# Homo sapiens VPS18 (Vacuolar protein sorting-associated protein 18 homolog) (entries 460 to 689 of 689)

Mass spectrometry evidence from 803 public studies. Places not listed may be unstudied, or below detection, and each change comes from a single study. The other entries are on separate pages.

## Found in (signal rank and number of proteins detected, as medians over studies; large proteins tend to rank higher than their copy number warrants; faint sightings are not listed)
- LNCaP cells	no. 3400 of 6300 (5 studies, 2300 to 4900)
- jejunal enteroids	no. 3600 of 6700 (1 study)
- prostate cancer cells	no. 4000 of 8400 (2 studies, 3800 to 4100)
- THP-1 macrophages (Homo sapiens with Vaccinia virus)	no. 3700 of 7200 (1 study)
- KM12C cells	no. 3600 of 6800 (1 study)
- HUVEC-CS cells	no. 3400 of 5900 (1 study)
- A431 cells	no. 3900 of 8000 (2 studies, 3500 to 4200)
- transplanted colon organoids	no. 3000 of 4700 (1 study)
- colorectal tumor	no. 3900 of 8000 (2 studies)
- iPSC-derived cardiomyocyte differentiation culture	no. 2900 of 4400 (1 study)
- liver	no. 3200 of 5100 (7 studies, 1300 to 4800)
- induced pluripotent stem cells	no. 3900 of 7800 (13 studies, middle half 3400 to 4100)
- NCI-H2030 cells	no. 3300 of 5600 (2 studies, 3000 to 3600)
- HAP1 cells	no. 3700 of 7100 (9 studies, middle half 3300 to 4100)
- SW1463 cells	no. 4100 of 8600 (1 study)
- BE(2)-C cells	no. 3800 of 7400 (1 study)
- Ishikawa cells	no. 3700 of 6800 (1 study)
- left ventricle	no. 3600 of 6700 (2 studies, 3400 to 3800)
- SCC13 cells	no. 2900 of 4400 (1 study)
- HLE-B3 cells	no. 3000 of 4600 (1 study)
- LP-1 cells	no. 4000 of 8100 (1 study)
- HEK293A cells	no. 3000 of 4400 (1 study)
- WaGa cells (Homo sapiens with Merkel cell polyomavirus)	no. 2900 of 4200 (1 study)
- embryoid bodies	no. 3800 of 7200 (1 study)
- Ewing sarcoma xenograft tumors (Homo sapiens with Mus musculus)	no. 3300 of 5600 (1 study)
- THP-1 cells (Homo sapiens with Semliki Forest virus)	no. 3100 of 4900 (1 study)
- temporal artery	no. 2900 of 4200 (1 study)
- LPS141 cells	no. 3700 of 6600 (1 study)
- gingival fibroblasts (Homo sapiens with Human alphaherpesvirus 1)	no. 3200 of 5200 (1 study)
- NT2-D1 cells	no. 3200 of 5000 (1 study)
- AMO-1 cells	no. 3300 of 5300 (1 study)
- HEK293T cells (Homo sapiens with Severe acute respiratory syndrome coronavirus 2)	no. 3300 of 5200 (1 study)
- bile duct	no. 3100 of 4600 (1 study)
- hepatocytes	no. 3300 of 5200 (1 study)
- colon mucosa	no. 3200 of 4900 (1 study)
- SK-MEL-147 cells	no. 4100 of 8000 (1 study)
- MelJuSo cells	no. 3800 of 6700 (1 study)
- H1299 cells	no. 4000 of 7500 (2 studies, 3700 to 4300)
- gastric cancer cell lines	no. 4000 of 7500 (1 study)
- stem cell-derived cerebral organoids	no. 3500 of 5600 (1 study)
- HPNE cells	no. 3300 of 4900 (1 study)
- QBI-293 cells	no. 3900 of 7000 (1 study)
- Calu-3 cells (Homo sapiens with Severe acute respiratory syndrome coronavirus 2)	no. 4000 of 7400 (3 studies, 2800 to 4200)
- MIA PaCa-2 cells	no. 3800 of 6500 (6 studies, 2900 to 4500)
- GP2d cells	no. 3700 of 6200 (1 study)
- pluripotent stem cells	no. 3600 of 5600 (1 study)
- N/TERT keratinocytes	no. 3300 of 4700 (1 study)
- NCI-H1975 cells	no. 4300 of 7900 (1 study)
- KURAMOCHI cells	no. 3400 of 5100 (1 study)
- OECM-1 cells	no. 3900 of 6700 (1 study)
- metastatic pancreatic ductal adenocarcinoma tumor	no. 4100 of 7000 (1 study)
- SCaBER cells	no. 3600 of 5400 (1 study)
- left atrium	no. 3600 of 5300 (1 study)
- AC16 cells	no. 4000 of 6500 (2 studies, 3800 to 4100)
- KM12SM cells	no. 4000 of 6700 (1 study)
- blastocyst	no. 3700 of 5800 (1 study)
- PNT1A cells	no. 3600 of 5300 (1 study)
- HEK293 Flp-In cells	no. 4600 of 8400 (1 study)
- prostate cancer organoids	no. 4200 of 7100 (1 study)
- BLM cells	no. 4400 of 7700 (1 study)
- colon cancer cells	no. 3900 of 6100 (1 study)
- tumor pericytes	no. 3700 of 5600 (1 study)
- aortic smooth muscle cells	no. 3600 of 5300 (1 study)
- EBC-1 cells	no. 4200 of 7100 (1 study)
- KYSE-270 cells	no. 4600 of 8300 (1 study)
- HPAC cells	no. 4000 of 6100 (1 study)
- OV231 cells	no. 4300 of 7200 (1 study)
- Flp-In 293 cells	no. 4500 of 7700 (1 study)
- intestinal organoid monolayers (Homo sapiens with microbial community)	no. 4100 of 6300 (1 study)
- hESC-derived organoids	no. 4400 of 7200 (1 study)
- neural stem cells	no. 4700 of 8400 (2 studies, 4600 to 4900)
- AsPC-1 cells	no. 4300 of 6700 (1 study)
- A549-ACE2 cells (Homo sapiens with Severe acute respiratory syndrome-related coronavirus)	no. 4000 of 5700 (1 study)
- H460 cells	no. 4300 of 6500 (1 study)
- SU.86.86 cells	no. 4700 of 7900 (1 study)
- SKOV3-IP1 cells	no. 4300 of 6300 (1 study)
- SW1990 cells	no. 4600 of 7000 (1 study)
- MFM223 and MDA-MB-231 cells	no. 4600 of 6900 (1 study)
- H441 cells	no. 5000 of 7700 (2 studies, 4800 to 5200)
- MD55A3 cells	no. 5100 of 7700 (1 study)
- NCI-H660 cells	no. 5700 of 9500 (1 study)

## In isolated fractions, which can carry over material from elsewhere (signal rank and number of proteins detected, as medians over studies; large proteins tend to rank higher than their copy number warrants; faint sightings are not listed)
- K562 cells, lysosomes	no. 400 of 3700 (1 study)
- brain white matter, myelin	no. 560 of 4600 (1 study)
- metastatic melanoma tissue, extracellular vesicles	no. 730 of 6000 (1 study)
- IMR-90 cells, insoluble fraction	no. 850 of 7300 (1 study)
- fibroblasts, organelles (Homo sapiens with Murine respirovirus)	no. 850 of 6700 (1 study)
- fibroblasts, organelles	no. 900 of 6700 (1 study)
- K562 cells, lysosomal insoluble fraction	no. 800 of 3600 (1 study)
- ASC52telo cells, extracellular vesicles	no. 820 of 3700 (1 study)
- foreskin fibroblasts, cytoplasm	no. 1100 of 5900 (1 study)
- breast adipose tissue, extracellular vesicles	no. 680 of 2300 (1 study)
- HEK293T cells, lysosomes	no. 760 of 2700 (1 study)
- A549 cells, late endosomes (Homo sapiens with Influenza A virus)	no. 1200 of 7200 (1 study)
- angular gyrus, sarkosyl-insoluble fraction	no. 1500 of 7500 (1 study)
- cerebral cortex, synaptoneurosomes	no. 1300 of 5400 (1 study)
- cerebral cortex, microvessels	no. 1600 of 6100 (1 study)
- PC-3 cells, membranes	no. 1400 of 4600 (1 study)
- Huh7 cells, cytoplasm	no. 1600 of 5700 (1 study)
- engineered vascular tissue, ECM-enriched extract (guanidine)	no. 2100 of 7800 (1 study)
- A549 cells, early endosomes (Homo sapiens with Influenza A virus)	no. 2200 of 7400 (1 study)

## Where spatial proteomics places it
- cytosol, including cytoskeleton	HCC827 cells, MCF7 cells, NCI-H322 cells, U251 cells

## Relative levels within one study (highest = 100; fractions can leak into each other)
- T47D cells 100, HCC1419 cells 80, MDA-MB-157 cells 77, BT-20 cells 76, down to SUM149PT cells 58
- Kupffer cells 100, hepatic stellate cells 97, liver sinusoidal endothelial cells 53, hepatocytes 8
- foreskin fibroblasts 100, embryoid bodies 55, induced pluripotent stem cells 42
- foreskin fibroblasts 100, embryoid bodies 83, embryonic stem cells 58
- PL-21 cells 100, MM1 cells 89, Kasumi-1 cells 89, ME-1 cells 88, down to RS4;11 cells 23
- SK-MEL-3 cells 100, SK-MEL-1 cells 93, G-361 cells 91, SH-4 cells 72, down to RPMI-7951 cells 44
- TALL-104 cells 100, Kasumi-10 cells 86, COG-LL-355h cells 76, COG-LL-402h cells 72, down to MOLT-4 cells 46
- TT cells 100, COR-L24 cells 60, KYSE-270 cells 25, SU.86.86 cells 24
- foreskin fibroblasts 100, 2102Ep cells 15, embryonic stem cells 9
- fractions of trophectoderm stem cells: nanovesicles 100, whole 41
- SNU-182 cells 100, PLC/PRF/5 cells 83, Hep3B cells 73, HLE cells 69, down to Huh7 cells 48
- PANC-1 cells 100, Panc 10.05 cells 39, MIA PaCa-2 cells 22, HPAC cells 22, down to SW1990 cells 15
- SNU-182 cells 100, PLC/PRF/5 cells 83, PH5CH-LTm cells 80, PH5CM-LTb1 cells 80, down to Huh7 cells 48
- fractions of neural stem cells: cytosol 100, whole 79, nucleus 43
- fractions of MDA-MB-231 cells: small extracellular vesicles 100, blebbisomes 57, motile vesicles 35, large extracellular vesicles 24

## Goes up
- human A549 cells; NS1 G184R vs NS1 G184 virus (dsRNA-binding mutant, F103/M106 background): 1.6-fold (n=6)
- human A673 Ewing sarcoma cells with doxycycline-inducible EWSR1-FLI1 shRNA; doxycycline-induced EWSR1-FLI1 knockdown vs untreated: 1.6-fold (n=3)
- human Calu-3 cells; SARS-CoV-2 infection (24 h) vs mock: 1.3-fold (n=3)
- human cerebral organoids derived from stem cells; day 120 vs day 0 of differentiation: 1.4-fold (n=4)
- 10-week cortical organoids differentiated from human induced pluripotent stem cells vs human induced pluripotent stem cells (UCLiOO017-A-1 line); cortical organoids (IDMA medium) vs undifferentiated iPSCs: 3-fold (n=3)
- 10-week cortical organoids differentiated from human induced pluripotent stem cells vs human induced pluripotent stem cells (UCLiOO017-A-1 line); cortical organoids (BrainPhys medium) vs undifferentiated iPSCs: 4.2-fold (n=3)
- cultured human cells (FamB set); Torin plus ATR inhibitor vs Torin alone: 1.4-fold (n=4)
- human neural stem cells differentiated in culture for 14 days vs human neural stem cells in culture; 14 days of differentiation (PBS) vs undifferentiated: 1.5-fold (n=3)
- human neocortex-derived neuroepithelial stem cell cultures; 120 days of differentiation vs undifferentiated stem cells: 2.2-fold (n=2)
- embryoid bodies differentiated from human HS980 embryonic stem cells vs human HS980 embryonic stem cells; embryoid body differentiation vs undifferentiated stem cells: 1.4-fold (n=3)
- human HCC827 lung adenocarcinoma cells; gefitinib-resistant HCC827/GR vs parental HCC827: 1.9-fold (n=3)
- human HT-1080 cells; PSTK knockout vs wild type: 1.5-fold (n=5)
- human imBMEP-A immortalized bone marrow erythroid progenitor cells; day 7 vs day 0 of differentiation: 2-fold (n=8)
- human hiPSC-derived Ngn2-induced neurons vs human hiPSCs; Ngn2-induced neurons (18 days) vs hiPSCs: 4.5-fold (n=2)
- H9 human embryonic stem cells differentiating into induced neurons by NGN2 induction; day 4 vs day 0 of neuronal differentiation: 1.3-fold (n=2)
- H9 human embryonic stem cells differentiating into induced neurons by NGN2 induction; day 6 vs day 0 of neuronal differentiation: 1.4-fold (n=2)
- H9 human embryonic stem cells differentiating into induced neurons by NGN2 induction; day 8 vs day 0 of neuronal differentiation: 1.7-fold (n=2)
- H9 human embryonic stem cells differentiating into induced neurons by NGN2 induction; day 10 vs day 0 of neuronal differentiation: 1.8-fold (n=2)
- H9 human embryonic stem cells differentiating into induced neurons by NGN2 induction; day 12 vs day 0 of neuronal differentiation: 1.9-fold (n=2)
- human iPSC-derived NGN2-induced glial-free excitatory neurons (igNeurons) differentiated from iPSCs; 9 days of differentiation vs undifferentiated iPSCs: 1.8-fold (n=3)
- human iPSC-derived NGN2-induced glial-free excitatory neurons (igNeurons) differentiated from iPSCs; day 40 neurons vs undifferentiated iPSCs: 2-fold (n=3)
- human iPSC-derived cells carrying doxycycline-inducible NGN2, cultured feeder-free; day 7 of neuronal induction vs undifferentiated iPSCs: 2.2-fold (n=3)
- human iPSC-derived cells carrying doxycycline-inducible NGN2, cultured feeder-free; day 14 of neuronal induction vs undifferentiated iPSCs: 2.5-fold (n=3)
- human iPSC-derived endothelial cells vs human induced pluripotent stem cells; iPSC-derived endothelial cells (day 21) vs undifferentiated iPSCs: 2-fold (n=3)
- human KOLF2.1J iPSCs differentiated into neurons in culture; day 7 of neuronal differentiation vs undifferentiated iPSCs: 2-fold (n=5)
- human KOLF2.1J iPSCs differentiated into neurons in culture; day 10 of neuronal differentiation vs undifferentiated iPSCs: 2.3-fold (n=5)
- human KOLF2.1J iPSCs differentiated into neurons in culture; day 14 of neuronal differentiation vs undifferentiated iPSCs: 2.3-fold (n=5)
- human KOLF2.1J iPSCs differentiated into neurons in culture; day 21 of neuronal differentiation vs undifferentiated iPSCs: 2.3-fold (n=5)
- human KOLF2.1J iPSCs differentiated into neurons in culture; day 28 of neuronal differentiation vs undifferentiated iPSCs: 2.2-fold (n=5)
- human NGN3-inducible iPSC-derived neurons (NGN3m line) differentiated in culture; day 1 vs day 0 of doxycycline-induced NGN3 differentiation: 2.9-fold (n=3)
- human NGN3-inducible iPSC-derived neurons (NGN3m line) differentiated in culture; day 3 vs day 0 of doxycycline-induced NGN3 differentiation: 1.5-fold (n=3)
- human NGN3-inducible iPSC-derived neurons (NGN3m line) differentiated in culture; day 5 vs day 0 of doxycycline-induced NGN3 differentiation: 1.8-fold (n=3)
- human Ff-I01 iPSCs differentiated into hepatocyte-like cells in 2D culture; day 21 of differentiation vs day 0 iPSCs: 1.5-fold (n=3)
- human K562 cells with SNORD127 gene inactivated; PMA vs untreated, in SNORD127-inactivated cells: 1.6-fold (n=3)
- liver tissue from patients with hepatocellular carcinoma; hepatocellular carcinoma tumor vs adjacent non-tumor tissue: 2.9-fold (n=124)
- immune cell-depleted cell pellets (tumor, hepatocyte and stromal cells) from liver tissue of patients with hepatocellular carcinoma; hepatocellular carcinoma tumor vs adjacent non-tumorous liver: 1.8-fold (n=29)
- human LUHMES cells differentiated towards neurons in culture; day 15 of differentiation vs day 0, wild type: 1.9-fold (n=3)
- human MCF10A cells; TGF-β1 (10 days) vs untreated: 1.4-fold (n=2)
- human MDA-MB-231 breast cancer cells; palbociclib (7 days) vs DMSO, in serum-containing medium: 1.7-fold (n=2)
- human MDA-MB-231 breast cancer cells; palbociclib (7 days) vs DMSO, serum-free medium for the last 24 h: 1.6-fold (n=3)
- human OCI-Ly18 diffuse large B cell lymphoma cells; EZH2 inhibitor vs DMSO: 2.4-fold (n=4)
- human high-grade serous ovarian cancer cells; BCL2 inhibitor (72 h) vs DMSO: 1.7-fold (n=3)
- human PC3 prostate cancer cells vs human RWPE-1 benign prostate epithelial cells; PC3 prostate cancer cells vs benign RWPE-1 cells, both in MEM: 1.9-fold (n=3)
- human RD-ES Ewing sarcoma cells with doxycycline-inducible EWSR1-FLI1 shRNA; doxycycline-induced EWSR1-FLI1 knockdown vs untreated: 1.5-fold (n=3)
- human ReNcell neural stem cells differentiated into neurons; day 8 vs day 0 of neuronal induction, 2D culture: 1.4-fold (n=2)
- human ReNcell neural stem cells differentiated into neurons; day 18 vs day 0 of neuronal induction, 2D culture: 1.5-fold (n=2)
- human ReNcell neural stem cells differentiated into neurons; day 8 vs day 0 of neuronal induction, 3D culture: 1.4-fold (n=2)
- human ReNcell neural stem cells differentiated into neurons; day 18 vs day 0 of neuronal induction, 3D culture: 1.6-fold (n=2)
- human SH-SY5Y neuroblastoma cells; retinoic acid (7 days) vs vehicle: 1.6-fold (n=3)
- human SH-SY5Y neuroblastoma cells; differentiated vs undifferentiated, wild type: 2-fold (n=3)
- human SH-SY5Y neuroblastoma cells; differentiation for 10 days vs undifferentiated, wild type: 1.7-fold (n=3)
- full-thickness skin biopsies from leg wounds of healthy older adults; 2 days after wounding vs 1 day after wounding: 1.4-fold (n=14)
- skin tape strips from adults with moderate-to-severe atopic dermatitis, abrocitinib arm; abrocitinib 4 weeks vs before treatment, lesional skin: 2.3-fold (n=11)
- human SUM159 breast cancer cells; MZ1-resistant vs parental: 1.8-fold (n=4)
- human SW620 colorectal adenocarcinoma cells vs human SW480 colorectal adenocarcinoma cells; SW620 vs SW480 cells: 1.4-fold (n=3)
- PMA-differentiated human THP-1 macrophages vs human THP-1 cells; PMA-differentiated M0 macrophages vs undifferentiated THP-1 monocytes: 1.8-fold (n=3)
- human WI-38 fibroblast cells; aging vs control: 1.4-fold

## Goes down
- primary B cells isolated from human peripheral blood and cultured; EBV infection (2 days) vs uninfected: 1.4-fold (n=3)
- primary B cells isolated from human peripheral blood and cultured; EBV infection (4 days) vs uninfected: 1.9-fold (n=3)
- primary B cells isolated from human peripheral blood and cultured; EBV infection (7 days) vs uninfected: 2.1-fold (n=3)
- primary B cells isolated from human peripheral blood and cultured; EBV infection (14 days) vs uninfected: 2.1-fold (n=3)
- primary B cells isolated from human peripheral blood and cultured; EBV infection (28 days) vs uninfected: 1.6-fold (n=3)
- chromatin fraction of human BLaER1 cells; 24 h after induction vs uninduced, both DMSO vehicle: 1.6-fold (n=3)
- human BxPC-3 pancreatic ductal adenocarcinoma cells; RS-35d (20 µM, 24 h) vs DMSO vehicle: quantified only in Control (n=3)
- esophageal biopsies from humans; Barrett's esophagus vs normal esophagus: 6.9-fold (n=5)
- human EW-1 Ewing sarcoma cells with doxycycline-inducible EWSR1-FLI1 shRNA; doxycycline-induced EWSR1-FLI1 knockdown vs untreated: 1.7-fold (n=3)
- human HEK293 cells grown on galactose medium; HA-tagged Orf9b expression vs mock, in TOM70 knockdown cells: quantified only in KD mock (n=4)
- lysosomes purified from human HEK293T cells; LYSET knockout vs wild type: 2.9-fold (n=3)
- human HT-1080 fibrosarcoma cells; miR-940 overexpression vs control pre-miR transfection: 1.7-fold (n=4)
- proliferative early-passage human IMR90 lung fibroblasts; DMAG-17 (3 days) vs untreated: 1.6-fold (n=3)
- human induced pluripotent stem cells 201B7 vs human dermal fibroblasts HDF1388 in culture; iPSC 201B7 vs parental dermal fibroblasts: 2.1-fold (n=3)
- human iPSC-derived cardiomyocytes; day 60 vs day 5 of maturation, cTnC D65A mutant: 4.5-fold (n=3)
- human K029A melanoma cells; chronic BRAF-inhibitor resistant vs parental, both DMSO-treated: 1.8-fold (n=3)
- lysosomes isolated by Lyso-IP from human K562 CRISPRi cells (total lysosomal extract); ATP6V1E1 knockdown vs non-targeting control: 1.6-fold (n=3)
- fresh-frozen tumour tissue from patients with liver or bile duct cancers; hepatocellular carcinoma vs intrahepatic cholangiocarcinoma on normal liver: 4.1-fold (n=6)
- formalin-fixed paraffin-embedded liver tissue from patients with hepatocellular carcinoma; lymphocyte-rich hepatocellular carcinoma vs adjacent normal tissue: 2.1-fold (n=13)
- serum-free culture medium of human MDA-MB-231 breast cancer cells; palbociclib (7 days) vs DMSO: 1.6-fold (n=3)
- human MDA-MB-231 breast cancer cells; Melbourne Medium vs conventional DMEM, both in 2D culture: 1.6-fold (n=4)
- formalin-fixed paraffin-embedded pancreas tissue from people; acinar cell carcinoma vs normal: 2.5-fold (n=9)
- formalin-fixed paraffin-embedded pancreas tissue from people; pancreatoblastoma vs normal: 2.8-fold (n=9)
- human PC-3 prostate cancer cells; long-term zinc treatment vs untreated: 1.7-fold (n=3)
- in vitro stimulated primary human T cells; chronic vs acute stimulation at day 8: 2.3-fold (n=3)
- chromatin fraction of human U2OS cells; H2O2 (60 min) vs untreated: 1.7-fold (n=4)

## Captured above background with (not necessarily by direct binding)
- Sec61b pull-downs from human HEK293 cells; wild-type Sec61b pull-down vs control pull-down: quantified only in Sec61b WT (n=2)
- Sec61b pull-downs from human HEK293 cells; wild-type Sec61b pull-down with ER stress-inducing drug vs control pull-down: quantified only in Sec61b WT + drug (n=2)
- streptavidin pull-downs of APEX2-biotinylated proteins from human HEK293 Flp-In cells; DOR-APEX2 pull-down vs cytoplasmic GFP-APEX2 pull-down, both with non-targeting siRNA: 2.2-fold (n=3)
- anti-HA pull-downs from human HEK293 cells; CPOX-HA pull-down vs mock: quantified only in CPOX-HA (n=4)
- streptavidin pull-downs of biotinylated proteins from human Flp-In T-REx 293 cells expressing TurboID fusions; TurboID-TMEM192 vs cytosolic TurboID-NES, both after starvation and replenishment: 52-fold (n=3)
- Strep affinity pull-downs from human HEK293T cells; TwinStrep-AMPK alpha1 pull-down vs vector control pull-down: 11-fold (n=3)
- lysosome immunoprecipitations from human 293T cells expressing tagged TMEM192; TMEM192-3xHA vs TMEM192-2xFLAG IP, in TECPR2 mutant cells: quantified only in MUT HA LysoIP (n=4)
- streptavidin pull-downs of APEX2-biotinylated proteins from human HEK293T cells; endosome APEX2 (2xFYVE) vs cytosolic APEX2 (NES): 2.2-fold (n=3)
- streptavidin pull-downs of APEX2-biotinylated proteins from human HEK293T cells; lysosomal APEX2 (LAMP1) vs cytosolic APEX2 (NES): 4.9-fold (n=3)
- streptavidin pull-downs of APEX2-biotinylated proteins from human HEK293T cells; late endosome/lysosome APEX2 (LAMTOR1) vs cytosolic APEX2 (NES): 3.3-fold (n=3)
- RNA-binding protein pull-downs from human Jurkat T cells co-incubated with EVs from RBE cells; EV RNA-tagged pull-down vs control, 3 h co-incubation: 4.3-fold (n=3)
- RNA-binding protein pull-downs from human Jurkat T cells co-incubated with EVs from RBE cells; EV RNA-tagged pull-down vs control, 5 h co-incubation: 3.8-fold (n=3)
- anti-FLAG pull-downs from human MDA-MB-231 cells; Flag-UBL3 pull-down vs Flag empty vector: quantified only in Flag-UBL3 (n=3)
- streptavidin pull-downs from human cells with doxycycline-induced NRAS Q61R expression after 14 days of senescence induction; 673A-MA probe pull-down vs DMSO no-probe control: 5.2-fold (n=4)

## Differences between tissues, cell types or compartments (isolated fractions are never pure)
- Homo sapiens; embryonal carcinoma cells vs foreskin fibroblasts: 5.4-fold lower (n=3)
- Homo sapiens A549 cells; late vs early endosomes, infected without amphotericin B: 2.2-fold higher (n=3)
- archival FFPE triple-negative breast cancer tissue, laser-microdissected cellular neighborhoods; immune-enriched vs tumor-enriched cellular neighborhood: 2-fold higher (n=4)
- Homo sapiens CD4+ T cells; nucleus vs cytosol, resting cells: 3.8-fold lower (n=3)
- Homo sapiens CD4+ T cells; membrane/organelle fraction vs cytosol, resting cells: 2.1-fold lower (n=3)
- Homo sapiens; cultured fibroblasts vs cultured keratinocytes: 2.6-fold higher (n=5)
- Homo sapiens; embryonic stem cells vs foreskin fibroblasts: 10-fold lower (n=3)
- Homo sapiens; fibroblasts vs iPSCs: 2.2-fold higher (n=3)
- Homo sapiens; foreskin fibroblasts vs HS980 embryonic stem cells: 1.7-fold higher (n=3)
- Homo sapiens foreskin fibroblasts; nuclear vs cytoplasmic fraction, mock-infected: 1.9-fold lower (n=3)
- Homo sapiens; hepatic stellate cells vs hepatocytes: 12-fold higher (n=3)
- Homo sapiens; HUVECs vs iPSCs: 1.9-fold higher (n=3)
- Homo sapiens; liver sinusoidal endothelial cells vs hepatocytes: 5.6-fold higher (n=3)
- extracellular vesicles from human MDA-MB-231 breast cancer cells; MoVes vs small EVs: 2.8-fold lower (n=3)
- human neural stem cells; nucleus vs whole cell input: 1.9-fold lower (n=4)
- human neural stem cells; nucleus vs cytosol: 2.3-fold lower (n=4)

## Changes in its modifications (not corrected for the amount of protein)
- K891 acetylation (Q9P253): human HAP1 cells; HDAC3 knockout with catalytically inactive HDAC3 vs wild type: 2.6-fold higher (n=3)